**Homo sapiens LCP1 Plastin-2 (entries 1 to 257 of 1030)**

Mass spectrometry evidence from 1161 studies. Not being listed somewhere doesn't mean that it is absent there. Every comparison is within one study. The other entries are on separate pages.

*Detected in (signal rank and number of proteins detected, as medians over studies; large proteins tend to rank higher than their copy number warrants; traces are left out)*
naive T cells	rank 3 of 5400 (1 study)
memory T cells	rank 4 of 5500 (1 study)
PL-21 cells	rank 6 of 5700 (1 study)
CD8+ CAR-T cells	rank 7 of 6400 (1 study)
low-density neutrophils	rank 5 of 3200 (1 study)
monocytes (Homo sapiens with Zika virus)	rank 6 of 2800 (1 study)
mature monocyte-derived dendritic cells	rank 7 of 3800 (1 study)
giant cell tumor of bone cells	rank 10 of 7000 (1 study)
thymus	rank 7 of 3100 (1 study)
SIG-M5 cells	rank 10 of 5800 (1 study)
SD-1 cells	rank 10 of 5700 (1 study)
CD4+CCR6+ T cells	rank 10 of 5000 (1 study)
PLB-985 cells	rank 11 of 5900 (1 study)
EOL-1 cells	rank 11 of 5900 (1 study)
lymphoblastoid cells	rank 9 of 3600 (2 studies, 7 to 11)
macrophages	rank 10 of 3600 (2 studies, 9 to 10)
monocyte-derived mature dendritic cells	rank 10 of 3900 (1 study)
CD3+ T cells	rank 9 of 3100 (1 study)
circulating osteoprogenitor cells	rank 9 of 2900 (1 study)
monocyte-derived mature dendritic cells (Homo sapiens with Human alphaherpesvirus 1)	rank 11 of 3900 (1 study)
OCI-Ly1 cells	rank 16 of 7900 (1 study)
conventional CD4+ T cells	rank 10 of 3000 (1 study)
induced regulatory T cells	rank 11 of 3500 (1 study)
MOLT-16 cells	rank 11 of 3400 (1 study)
umbilical cord blood	rank 9 of 2200 (1 study)
OCI-AML5 cells	rank 15 of 5900 (1 study)
KBM-7 cells	rank 17 of 7500 (1 study)
regulatory T cells	rank 11 of 3100 (1 study)
THP-1 cells (Homo sapiens with Mycobacterium marinum)	rank 11 of 3100 (1 study)
monocytes	rank 11 of 2900 (4 studies, 6 to 21)
T2 cells	rank 14 of 4700 (1 study)
activated CD4+ T cells	rank 12 of 3400 (1 study)
HMy2.C1R cells	rank 18 of 7700 (1 study)
SKM-1 cells	rank 16 of 6000 (1 study)
NB4 cells	rank 14 of 4900 (2 studies, 7 to 22)
AML blasts	rank 16 of 5800 (2 studies, 13 to 19)
mature monocyte-derived dendritic cells (Homo sapiens with human herpesvirus 1)	rank 13 of 3800 (1 study)
LOUCY cells	rank 13 of 3600 (1 study)
iPSC-derived microglia	rank 16 of 4800 (4 studies, 11 to 42)
lymphoma cell lines	rank 22 of 9100 (1 study)
C1R cells	rank 11 of 2200 (1 study)
RS4;11 cells	rank 18 of 5800 (1 study)
U1 cells (Homo sapiens with Human immunodeficiency virus 1)	rank 19 of 6400 (1 study)
iPSC-derived macrophages	rank 16 of 4500 (4 studies, 3 to 85)
monocyte-derived mature dendritic cells (Homo sapiens with Human alphaherpesvirus 2)	rank 15 of 3900 (1 study)
JeKo-1 cells	rank 18 of 5500 (1 study)
KG-1 cells	rank 19 of 6000 (1 study)
leukemic stem/progenitor cells	rank 23 of 7800 (1 study)
ML-2 cells	rank 20 of 5800 (1 study)
monocyte-derived macrophages	rank 16 of 3400 (11 studies, middle half 8 to 44)
mature monocyte-derived dendritic cells (Homo sapiens with human herpesvirus 2)	rank 17 of 3800 (1 study)
CD34+ hematopoietic stem/progenitor cells	rank 23 of 7000 (1 study)
bone marrow leukemic blasts	rank 13 of 2200 (1 study)
CD4+ CAR-T cells	rank 20 of 5100 (1 study)
naive B cells	rank 16 of 3300 (2 studies, 9 to 24)
OCI-AML2 cells	rank 21 of 5200 (2 studies, 20 to 22)
neutrophils	rank 16 of 2900 (5 studies, 5 to 31)
Burkitt lymphoma tumor	rank 21 of 4900 (1 study)
CD8+ T cells	rank 14 of 2100 (5 studies, 8 to 29)
HSB-2 cells	rank 18 of 3300 (1 study)
KG-1a cells	rank 25 of 6000 (1 study)
Jurkat cells	rank 24 of 5000 (20 studies, middle half 13 to 48)
Ramos cells	rank 23 of 4500 (5 studies, 11 to 40)
T cells	rank 21 of 3700 (7 studies, 6 to 35)
trophectoderm-like cells	rank 32 of 8600 (1 study)
CD4+ T cells	rank 18 of 2700 (5 studies, 9 to 260)
blood neutrophils	rank 20 of 3500 (10 studies, middle half 17 to 35)
MM.1S cells	rank 27 of 5600 (8 studies, middle half 14 to 39)
P12-ICHIKAWA cells	rank 21 of 3300 (1 study)
microglia	rank 31 of 7200 (1 study)
HL-60 cells	rank 25 of 4600 (6 studies, 13 to 59)
mobilized peripheral blood CD34+ cells	rank 34 of 8300 (1 study)
OSU-CLL cells	rank 11 of 840 (1 study)
peripheral blood leukemia cells	rank 29 of 5600 (3 studies, 15 to 41)
peripheral blood leukocytes	rank 25 of 4100 (1 study)
bone marrow	rank 24 of 3800 (2 studies, 12 to 37)
THP-1 macrophages (Homo sapiens with Vaccinia virus)	rank 34 of 7200 (1 study)
HPB-ALL cells	rank 23 of 3200 (1 study)
RC-K8 cells	rank 36 of 7800 (1 study)
MOLT-4 cells	rank 30 of 5600 (2 studies, 28 to 33)
NALM-6 cells	rank 38 of 8100 (1 study)
CCRF-CEM cells	rank 26 of 3600 (1 study)
THP-1 cells (Homo sapiens with Semliki Forest virus)	rank 31 of 4900 (1 study)
SET-2 cells	rank 34 of 5900 (1 study)
SUP-T1 cells	rank 24 of 2700 (2 studies, 14 to 33)
ALL-SIL cells	rank 26 of 3300 (1 study)
chronic lymphocytic leukemia cells	rank 28 of 3800 (3 studies, 5 to 35)
peripheral blood mononuclear cells	rank 35 of 5900 (5 studies, 17 to 47)
KARPAS-45 cells	rank 27 of 3400 (1 study)
leukocytes	rank 14 of 880 (1 study)
THP-1 macrophages	rank 33 of 4800 (11 studies, middle half 24 to 42)
MOLM-13 cells	rank 36 of 4800 (4 studies, 8 to 95)
U-937 cells	rank 36 of 4900 (7 studies, 16 to 63)
gastric tumor tissue immune cells	rank 21 of 1600 (1 study)
tumor-associated macrophages	rank 36 of 4700 (2 studies, 7 to 64)
Mono-Mac-6 cells	rank 41 of 6000 (1 study)
CD34+ bone marrow cells	rank 34 of 4100 (1 study)
MM6 cells	rank 41 of 5900 (1 study)
acute myeloid leukemia cells	rank 36 of 4300 (1 study)
skin mast cells	rank 30 of 2900 (1 study)
intermediate monocytes	rank 36 of 4100 (1 study)
peripheral blood AML blasts	rank 43 of 5500 (1 study)
THP-1 cells	rank 38 of 4400 (20 studies, middle half 21 to 56)
PEER cells	rank 34 of 3400 (1 study)
trophoblast stem cells	rank 39 of 4400 (1 study)
RPMI-8226 cells	rank 42 of 4900 (3 studies, 38 to 77)
adipose tissue mast cells	rank 34 of 3000 (1 study)
naive pluripotent stem cells	rank 41 of 4300 (1 study)
AML cells	rank 50 of 5800 (4 studies, 12 to 190)
pleura	rank 50 of 5500 (1 study)
uterine fluid	rank 34 of 2400 (1 study)
BeWo b30 cells	rank 46 of 4000 (1 study)
gingival crevicular fluid	rank 22 of 880 (1 study)
MEG-01 cells	rank 64 of 7300 (2 studies, 42 to 86)
vertebra	rank 57 of 5700 (1 study)
Caki-1 cells	rank 36 of 2200 (1 study)
JJN-3 cells	rank 71 of 8400 (1 study)
cerebral thrombus	rank 18 of 530 (1 study)
hepatocyte-like cells	rank 45 of 3300 (1 study)
liver metastasis	rank 66 of 7000 (1 study)
A431/CCKBR cells	rank 48 of 3500 (1 study)
B cells	rank 44 of 2900 (3 studies, 19 to 66)
SeAx cells	rank 53 of 3500 (1 study)
UT-7 cells	rank 70 of 5900 (1 study)
spleen	rank 54 of 3200 (1 study)
pelvis	rank 71 of 5400 (1 study)
LPS141 cells	rank 80 of 6600 (1 study)
MV4-11 cells	rank 82 of 6300 (6 studies, 26 to 110)
skin-derived mast cells	rank 66 of 4100 (1 study)
ME-1 cells	rank 81 of 5800 (1 study)
SEM cells	rank 99 of 8100 (1 study)
pelvis bone marrow	rank 82 of 5500 (1 study)
patient-derived tumoroids	rank 91 of 6600 (1 study)
H460 cells	rank 94 of 6500 (1 study)
HPNE cells	rank 83 of 4900 (1 study)
Ishikawa cells	rank 87 of 5400 (2 studies, 70 to 100)
lung tumor	rank 83 of 4700 (5 studies, 49 to 240)
prostate tumor xenograft	rank 49 of 1500 (1 study)
OCI cells	rank 73 of 2900 (1 study)
bronchoalveolar lavage fluid	rank 59 of 1800 (5 studies, 45 to 160)
ABC-1 cells	rank 81 of 3300 (1 study)
BxPC-3 cells	rank 76 of 2800 (4 studies, 71 to 100)
RCC4 cells	rank 120 of 6300 (1 study)
hepatic progenitor cells	rank 84 of 3400 (1 study)
gingival crevicular fluid (Homo sapiens with microbial community)	rank 76 of 2500 (1 study)
vertebra bone marrow	rank 110 of 5400 (1 study)
MUTZ-3 cells	rank 100 of 4200 (1 study)
wound fluid	rank 43 of 750 (1 study)
SU.86.86 cells	rank 140 of 7900 (1 study)
tonsil	rank 99 of 3600 (2 studies, 35 to 160)
colorectal tumor	rank 110 of 4000 (5 studies, 49 to 180)
nasal secretions	rank 63 of 1400 (1 study)
HEL92.1.7 cells	rank 130 of 5800 (1 study)
epithelium overlying fibroblastic foci	rank 87 of 2500 (1 study)
lung alveoli	rank 74 of 1700 (1 study)
EBC-1 cells	rank 130 of 5000 (2 studies, 58 to 200)
ileum	rank 110 of 3500 (1 study)
sonicate fluid	rank 84 of 1900 (2 studies, 82 to 87)
pancreatic tumor	rank 140 of 5100 (4 studies, 89 to 190)
ovarian tumor	rank 170 of 7300 (3 studies, 69 to 240)
skin tumor	rank 120 of 3500 (2 studies, 78 to 160)
RKO cells	rank 150 of 5200 (9 studies, middle half 110 to 220)
tumor interstitial fluid	rank 77 of 1400 (2 studies, 73 to 81)
lung adenocarcinoma cells	rank 160 of 5600 (3 studies, 160 to 960)
lung	rank 120 of 2900 (10 studies, middle half 87 to 200)
EGI-1 cells	rank 170 of 5800 (1 study)
NCH82 cells	rank 110 of 2600 (1 study)
HCC827 cells	rank 150 of 4500 (2 studies, 53 to 250)
T-ALL cells	rank 160 of 4800 (2 studies, 99 to 220)
mature scar	rank 86 of 1400 (1 study)
sputum	rank 71 of 960 (5 studies, 30 to 210)
ACH-3P cells	rank 120 of 2600 (1 study)
distal colon	rank 92 of 1600 (1 study)
OCI-AML3 cells	rank 150 of 4300 (3 studies, 59 to 200)
SW620 cells	rank 170 of 5000 (6 studies, 85 to 410)
metastatic tumor	rank 110 of 2100 (1 study)
BT-20 cells	rank 180 of 6000 (2 studies, 110 to 260)
HGEK-16 gingival keratinocytes (Homo sapiens with Aggregatibacter actinomycetemcomitans)	rank 140 of 3300 (1 study)
jejunal mucosa	rank 190 of 6400 (1 study)
LP-1 cells	rank 220 of 8100 (1 study)
nasal mucosa	rank 120 of 2400 (2 studies, 85 to 160)
proximal colon	rank 100 of 1600 (1 study)
K562 cells	rank 200 of 5900 (23 studies, middle half 150 to 280)
saliva (microbial community with Homo sapiens)	rank 92 of 1200 (2 studies, 46 to 140)
HGEK-16 gingival keratinocytes (Homo sapiens with Aggregatibacter aphrophilus)	rank 150 of 3300 (1 study)
colon mucosa	rank 160 of 3700 (4 studies, 120 to 210)
colon submucosa/wall	rank 150 of 3000 (1 study)
HT-1080 cells	rank 200 of 5000 (5 studies, 110 to 580)
gastric tumor stroma	rank 110 of 1500 (1 study)
head and neck squamous cell carcinoma tumor	rank 270 of 9200 (1 study)
dermal interstitial fluid	rank 100 of 1300 (1 study)
skull bone marrow	rank 190 of 4300 (1 study)
skull	rank 190 of 4200 (2 studies, 96 to 280)
alveoli	rank 110 of 1400 (1 study)
urothelial tumor cells	rank 180 of 3700 (1 study)
pancreatic tumor stroma	rank 130 of 1900 (1 study)
A431 cells	rank 230 of 6200 (4 studies, 78 to 1100)
melanoma	rank 260 of 7300 (3 studies, 93 to 2500)
HGEK-16 gingival keratinocytes (Homo sapiens with Aggregatibacter aphrophilus with Aggregatibacter actinomycetemcomitans)	rank 170 of 3300 (1 study)
ascending colon	rank 140 of 2300 (1 study)
terminal ileum	rank 120 of 1500 (1 study)
thyroid gland	rank 200 of 4000 (3 studies, 150 to 330)
semen	rank 110 of 1300 (2 studies, 83 to 140)
surgical drain fluid	rank 130 of 1700 (1 study)
mural thrombus	rank 130 of 1700 (1 study)
T24 cells	rank 240 of 5700 (3 studies, 220 to 450)
oral squamous cell carcinoma tissue	rank 130 of 1700 (1 study)
exocrine pancreas parenchyma	rank 160 of 2500 (1 study)
fibroblastic foci	rank 140 of 2000 (2 studies, 120 to 160)
AMO-1 cells	rank 200 of 3900 (2 studies, 130 to 280)
vagina (microbial community with Homo sapiens)	rank 75 of 520 (1 study)
hematopoietic stem cells	rank 190 of 3500 (1 study)
upper respiratory tract swabs (Homo sapiens with Severe acute respiratory syndrome coronavirus 2)	rank 120 of 1200 (1 study)
sperm	rank 190 of 3300 (8 studies, middle half 42 to 480)
limbal epithelial stem cells	rank 210 of 4100 (1 study)
oral squamous cell carcinoma	rank 230 of 4600 (1 study)
abdominal aorta	rank 83 of 600 (1 study)
SUM159PT cells	rank 250 of 5600 (6 studies, 34 to 1400)
drain fluid	rank 130 of 1500 (1 study)
lymph node perfusate	rank 130 of 1500 (1 study)
cerebellar cortex	rank 140 of 1500 (1 study)
HGEK-16 gingival keratinocytes	rank 200 of 3100 (1 study)
mitral valve	rank 200 of 3000 (1 study)
jejunal enterocytes	rank 280 of 6200 (1 study)
thrombus	rank 150 of 1800 (2 studies, 68 to 240)
gastric tumor tissue	rank 140 of 1500 (1 study)
prostate cancer organoids	rank 310 of 7100 (1 study)
saliva	rank 85 of 520 (15 studies, middle half 52 to 100)
synovial membrane	rank 310 of 7000 (1 study)
seminal plasma	rank 80 of 460 (2 studies, 71 to 90)
metastatic pancreatic ductal adenocarcinoma tumor	rank 310 of 7000 (1 study)
vertebral bone	rank 71 of 360 (1 study)
prostate tumor orthograft (Homo sapiens with Mus musculus)	rank 200 of 2700 (1 study)
skin	rank 160 of 1800 (17 studies, middle half 120 to 290)
aortic smooth muscle cells	rank 280 of 5300 (1 study)
decidua	rank 170 of 1900 (1 study)
VM-Cub-1 cells	rank 190 of 2400 (1 study)
H4 cells	rank 280 of 5100 (1 study)
SK-MEL-147 cells	rank 340 of 8000 (1 study)
NCI-H660 cells	rank 380 of 9500 (1 study)
breast tumor	rank 220 of 3200 (9 studies, middle half 140 to 280)
KYSE-270 cells	rank 360 of 8300 (1 study)
urothelial tumoroids	rank 250 of 3800 (1 study)
dental calculus (microbial community with Homo sapiens)	rank 38 of 90 (2 studies)
cultured cancer cells	rank 370 of 8300 (1 study)
urinary bladder	rank 230 of 3100 (2 studies, 200 to 250)
tumor	rank 330 of 6200 (1 study)
carotid atherosclerotic plaque	rank 230 of 3000 (2 studies)
adrenal medulla	rank 210 of 2400 (1 study)
colorectal adenoma	rank 300 of 5200 (2 studies, 190 to 420)
cerebrospinal fluid (Homo sapiens with Streptococcus pneumoniae)	rank 54 of 160 (1 study)
lymph node	rank 190 of 2000 (1 study)
honeycomb cyst airway	rank 260 of 3500 (1 study)
bronchoalveolar lavage fluid (Homo sapiens with Severe acute respiratory syndrome coronavirus 2)	rank 120 of 720 (1 study)
vertebral bone marrow	rank 120 of 760 (1 study)
dental calculus	rank 30 of 46 (1 study)
Ewing sarcoma xenograft tumors (Homo sapiens with Mus musculus)	rank 330 of 5600 (1 study)